## ARK2N (Protein ARK2N), Homo sapiens (entries 1 to 171 of 343)

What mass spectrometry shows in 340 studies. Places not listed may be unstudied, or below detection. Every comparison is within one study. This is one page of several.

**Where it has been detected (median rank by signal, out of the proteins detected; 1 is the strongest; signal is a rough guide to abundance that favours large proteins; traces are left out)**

- mammary xenograft tumor (Homo sapiens with Mus musculus): no. 1900 of 8100 (1 study)
- NIH:OVCAR-3 cells: no. 1500 of 4900 (1 study)
- cultured breast cell line: no. 1900 of 6900 (1 study)
- LX-2 cells: no. 2200 of 7300 (2 studies, 1100 to 3400)
- LM2 cells: no. 2300 of 7400 (1 study)
- K029A cells: no. 2200 of 6300 (1 study)
- MEL202 R625G-DEG cells: no. 2500 of 7900 (1 study)
- JHOC-5 cells: no. 2500 of 6900 (2 studies, 1700 to 3300)
- CaOV3 cells: no. 2100 of 5000 (1 study)
- HCT-15 cells: no. 2400 of 5900 (2 studies, 2200 to 2500)
- Flp-In T-REx 293 cells: no. 2800 of 8300 (1 study)
- IGROV1 cells: no. 2200 of 5200 (1 study)
- VCaP cells: no. 2600 of 7100 (1 study)
- A549 cells (Homo sapiens with Simian adenovirus Y25 with Severe acute respiratory syndrome coronavirus 2): no. 2500 of 6400 (1 study)
- colon organoids: no. 2700 of 6800 (1 study)
- KURAMOCHI cells: no. 2300 of 5100 (1 study)
- BLM cells: no. 2900 of 7700 (1 study)
- SK-OV-3 cells: no. 2100 of 3900 (3 studies, 900 to 2700)
- OCI-AML2 cells: no. 1700 of 2700 (1 study)
- melanoma cells: no. 2900 of 7400 (1 study)
- OVSAHO cells: no. 2400 of 5000 (1 study)
- MCF-7 cells: no. 3000 of 7800 (11 studies, middle half 2500 to 4700)
- bronchial epithelial cells (Homo sapiens with Severe acute respiratory syndrome coronavirus 2): no. 2500 of 5400 (1 study)
- SK-MEL-2 cells: no. 3000 of 8000 (1 study)
- SK-MEL-147 cells: no. 3100 of 8000 (1 study)
- prostate cancer cells: no. 3400 of 9600 (1 study)
- DLD-1 cells: no. 3300 of 8900 (3 studies, 2800 to 5000)
- Calu-3 cells (Homo sapiens with Severe acute respiratory syndrome coronavirus 2): no. 3000 of 7400 (3 studies, 2700 to 5000)
- fibroblasts (Homo sapiens with Human betaherpesvirus 5): no. 3000 of 6900 (1 study)
- fibroblasts (Homo sapiens with human cytomegalovirus): no. 2900 of 6600 (1 study)
- MFM223 and MDA-MB-231 cells: no. 3000 of 6900 (1 study)
- SNU-C5 cells (Homo sapiens with Escherichia coli): no. 3500 of 9100 (1 study)
- iPSC-derived retinal pigment epithelium: no. 3200 of 7600 (1 study)
- low-grade serous ovarian carcinoma cell lines: no. 2800 of 5500 (1 study)
- MRC-5 cells (Homo sapiens with Simian adenovirus Y25 with Severe acute respiratory syndrome coronavirus 2): no. 2900 of 5900 (1 study)
- Merkel cell carcinoma xenograft tumor (Homo sapiens with Mus musculus): no. 3900 of 11000 (1 study)
- bronchial epithelial cells (Homo sapiens with Severe acute respiratory syndrome-related coronavirus): no. 2800 of 5400 (1 study)
- A2780 cells: no. 3300 of 7300 (3 studies, 1900 to 4600)
- SNU-C5 cells: no. 3400 of 8000 (1 study)
- SKOV3-IP1 cells: no. 3000 of 6300 (1 study)
- CD8+ CAR-T cells: no. 3100 of 6400 (1 study)
- Kasumi-1 cells: no. 2500 of 4300 (2 studies, 2500 to 2600)
- HFFF-TERT fibroblasts: no. 3300 of 6900 (2 studies, 3100 to 3400)
- 22Rv1 cells: no. 3100 of 6300 (2 studies, 2800 to 3500)
- HCT116 cells: no. 3200 of 6500 (16 studies, middle half 2400 to 3900)
- pancreatic cancer cells: no. 3300 of 7000 (2 studies, 2400 to 4200)
- BT-549 cells: no. 2800 of 4800 (1 study)
- MRC-5 cells: no. 3100 of 5900 (1 study)
- RPE-1 cells: no. 2700 of 4600 (1 study)
- RPMI-8226 cells: no. 3200 of 6200 (2 studies, 2900 to 3400)
- ES-2 cells: no. 2800 of 4800 (1 study)
- A375 cells: no. 3100 of 6000 (9 studies, middle half 3000 to 3500)
- KBM-7 cells: no. 3500 of 7500 (1 study)
- NCI-H660 cells: no. 4000 of 9500 (1 study)
- HFFF-TERT fibroblasts (Homo sapiens with Vaccinia virus): no. 3400 of 6900 (2 studies, 3400 to 3500)
- foreskin fibroblasts: no. 3900 of 9000 (1 study)
- NCI-H2030 cells: no. 3700 of 7900 (1 study)
- Huh7 cells: no. 3800 of 8200 (5 studies, 3300 to 7300)
- HAP1 cells: no. 3600 of 7200 (8 studies, middle half 3100 to 4400)
- MIA PaCa-2 cells: no. 3500 of 6800 (5 studies, 2600 to 4700)
- urothelial tumoroids: no. 2600 of 3800 (1 study)
- telencephalic organoids: no. 3200 of 5900 (1 study)
- HFFF-TERT fibroblasts (Homo sapiens with Human betaherpesvirus 5): no. 3500 of 7000 (2 studies, 3100 to 4000)
- brain organoids (Homo sapiens with Oropouche virus): no. 3100 of 5200 (1 study)
- RCC4 cells: no. 3400 of 6300 (1 study)
- A375R cells: no. 3200 of 5600 (1 study)
- colon cancer cells: no. 3400 of 6100 (1 study)
- pancreatic neuroendocrine neoplasm: no. 3600 of 7000 (1 study)
- QBI-293 cells: no. 3600 of 7000 (1 study)
- T-ALL cells: no. 3800 of 7500 (1 study)
- BT-474 cells: no. 3700 of 7300 (2 studies, 3000 to 4500)
- HaCaT cells (Homo sapiens with Human alphaherpesvirus 1): no. 3300 of 5800 (1 study)
- soleus muscle: no. 3300 of 5800 (1 study)
- KM12 cells: no. 3600 of 6700 (1 study)
- K562 cells: no. 3800 of 7300 (7 studies, 1500 to 4300)
- bronchial epithelial cells: no. 3200 of 5500 (1 study)
- Calu-3 cells: no. 3800 of 7400 (2 studies, 2700 to 4900)
- HPAC cells: no. 3500 of 6100 (1 study)
- Hs 578T cells: no. 3300 of 5500 (1 study)
- Jurkat cells: no. 3900 of 7500 (5 studies, 2800 to 5300)
- 1BR3-hTERT cells: no. 3800 of 7400 (1 study)
- AC16 cells: no. 3600 of 6500 (2 studies, 3500 to 3700)
- HT-29 cells: no. 3900 of 7500 (1 study)
- U937 cells: no. 3200 of 5200 (2 studies, 2100 to 4400)
- HT-1080 cells: no. 3200 of 5000 (3 studies, 2400 to 4100)
- HEK293T cells: no. 3800 of 7100 (21 studies, middle half 3100 to 4400)
- MCF7 and T47D cells: no. 3900 of 7400 (1 study)
- luminal progenitor cells: no. 3500 of 5800 (1 study)
- hTERT RPE-1 cells: no. 4100 of 7800 (2 studies, 3500 to 4600)
- Flp-In 293 cells: no. 4000 of 7700 (1 study)
- T47D cells: no. 3200 of 4800 (1 study)
- A431 cells: no. 4100 of 8000 (2 studies, 4100 to 4200)
- LPS141 cells: no. 4200 of 8200 (1 study)
- RKO cells: no. 3900 of 7100 (4 studies, 2600 to 4300)
- A549 cells: no. 4000 of 7500 (10 studies, middle half 3500 to 4400)
- peripheral blood mononuclear cells: no. 3800 of 6600 (1 study)
- LNCaP cells: no. 4100 of 7700 (2 studies, 3700 to 4500)
- lymphoma cell lines: no. 4500 of 9100 (1 study)
- EGI-1 cells: no. 3600 of 5800 (1 study)
- differentiated neural progenitor cells: no. 3600 of 5900 (1 study)
- ERα-CALUX cells: no. 3300 of 4700 (1 study)
- medulloblastoma: no. 4300 of 8200 (1 study)
- NCI-H929 cells: no. 4400 of 8500 (1 study)
- myotubes: no. 3300 of 4800 (1 study)
- medulloblastoma tumor: no. 4400 of 8300 (1 study)
- neutrophils: no. 3400 of 5000 (1 study)
- U2OS cells: no. 4100 of 7400 (7 studies, 3100 to 6500)
- embryonic stem cells: no. 4600 of 9000 (3 studies, 4200 to 6200)
- iPSC-derived neural cells: no. 4400 of 8300 (1 study)
- MAST109 cells: no. 4500 of 8700 (1 study)
- HepG2 cells: no. 4200 of 7600 (8 studies, middle half 2600 to 5200)
- NCI-H1975 cells: no. 4300 of 7900 (1 study)
- MDA-MB-231 cells: no. 3900 of 6400 (11 studies, middle half 3300 to 4100)
- BJ-5ta cells: no. 3900 of 6400 (1 study)
- Mast97 cells: no. 4500 of 8700 (1 study)
- MM6 cells: no. 3800 of 5900 (1 study)
- HEK293 cells: no. 4200 of 7200 (22 studies, middle half 3300 to 4700)
- iPSC-derived cardiomyocytes: no. 4500 of 8500 (2 studies, 3900 to 5200)
- A549-ACE2 cells (Homo sapiens with Severe acute respiratory syndrome-related coronavirus): no. 3700 of 5700 (1 study)
- A549-ACE2 cells: no. 3800 of 6000 (2 studies, 3700 to 3900)
- HaCaT cells: no. 4600 of 8400 (3 studies, 2800 to 4700)
- testis: no. 3800 of 5700 (1 study)
- MDA-MB-468 cells: no. 4700 of 8800 (2 studies, 4100 to 5300)
- kidney tubular epithelial cells: no. 4800 of 9200 (1 study)
- JJN-3 cells: no. 4600 of 8400 (1 study)
- SW1463 cells: no. 4700 of 8600 (1 study)
- OPM-2 cells: no. 4500 of 8100 (1 study)
- A549-ACE2 cells (Homo sapiens with Severe acute respiratory syndrome coronavirus 2): no. 3900 of 6000 (2 studies)
- A549 cells (Homo sapiens with Human adenovirus C serotype 5): no. 3800 of 5600 (1 study)
- MV4-11 cells: no. 3900 of 6000 (2 studies, 1800 to 6000)
- GSC456 glioblastoma stem cells: no. 4200 of 7000 (1 study)
- mesenchymal stem cells: no. 4200 of 6900 (2 studies, 4100 to 4300)
- GP2d cells: no. 4200 of 6700 (1 study)
- retinal pigment epithelium: no. 4300 of 7100 (1 study)
- MCF10A cells: no. 4400 of 7300 (4 studies, 3900 to 6100)
- induced pluripotent stem cells: no. 4600 of 7900 (9 studies, middle half 3800 to 5200)
- Ishikawa cells: no. 4300 of 6800 (1 study)
- DKFZ-BT40 cells: no. 3900 of 5600 (1 study)
- PANC-1 cells: no. 4600 of 7800 (3 studies, 4300 to 4900)
- cerebral organoids: no. 4300 of 6800 (3 studies, 4300 to 4700)
- colorectal cancer organoids: no. 4200 of 6300 (2 studies, 4100 to 4200)
- SH-SY5Y cells: no. 4700 of 8000 (10 studies, middle half 3900 to 5600)
- MM.1S cells: no. 4400 of 7000 (3 studies, 3500 to 5300)
- SKM-1 cells: no. 4100 of 6000 (1 study)
- SK-MEL-28 cells: no. 5500 of 11000 (1 study)
- dermal fibroblasts: no. 4100 of 5900 (1 study)
- urothelial cells (Homo sapiens with BK polyomavirus): no. 4600 of 7500 (1 study)
- urothelial cells: no. 4600 of 7500 (1 study)
- brain endothelial cells: no. 4900 of 8500 (1 study)
- GAMG cells: no. 4600 of 7400 (1 study)
- renal proximal tubular epithelial cells (Homo sapiens with BK polyomavirus): no. 4600 of 7500 (1 study)
- ARPE-19 cells: no. 4900 of 8300 (1 study)
- EA.hy926 cells: no. 4800 of 7900 (2 studies, 4400 to 5200)
- WM239A cells: no. 4600 of 7200 (1 study)
- SW480 cells: no. 4800 of 7900 (3 studies, 3000 to 5400)
- KCNR cells: no. 5100 of 8700 (1 study)
- IMR-90 cells: no. 5000 of 8500 (1 study)
- THP-1 cells: no. 4300 of 6200 (4 studies, 4000 to 4400)
- SUM159PT cells: no. 4600 of 7200 (1 study)
- liver endothelial cells: no. 5000 of 8400 (1 study)
- choroid plexus organoids: no. 4300 of 6300 (1 study)
- iPSC-derived astrocytes (Homo sapiens with JC polyomavirus): no. 4800 of 7600 (1 study)
- T-REx-293 cells: no. 5200 of 8900 (1 study)
- H1299 cells: no. 4800 of 7500 (2 studies, 4500 to 5000)
- HFFF2 cells (Homo sapiens with Human betaherpesvirus 5): no. 4600 of 6800 (1 study)
- renal proximal tubular epithelial cells: no. 4800 of 7500 (1 study)
- ovarian tumor: no. 5000 of 8100 (2 studies, 4300 to 5700)
- TIG-3 cells: no. 4500 of 6700 (1 study)
- fibroblasts: no. 4600 of 6800 (1 study)
- cardiac endothelial cells: no. 5100 of 8400 (1 study)
- A-498 cells: no. 4800 of 7400 (1 study)